# Ribosomal RNA small subunit methyltransferase I (rsmI) in Pseudomonas aeruginosa

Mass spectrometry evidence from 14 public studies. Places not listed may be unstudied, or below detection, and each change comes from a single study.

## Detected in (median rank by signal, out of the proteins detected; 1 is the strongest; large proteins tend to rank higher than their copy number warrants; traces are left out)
cultured cells [no. 1300 of 2900 (12 studies, middle half 1200 to 1600)]
cultured cells (Pseudomonas aeruginosa with Pseudomonas phage phiKZ) [no. 1500 of 3000 (2 studies, 1300 to 1800)]
intracellular in epithelial cells (Pseudomonas aeruginosa with Homo sapiens) [no. 2500 of 4200 (1 study)]
cultured cells (Pseudomonas aeruginosa with Pseudomonas phage WCHPA-P1) [no. 2200 of 3400 (1 study)]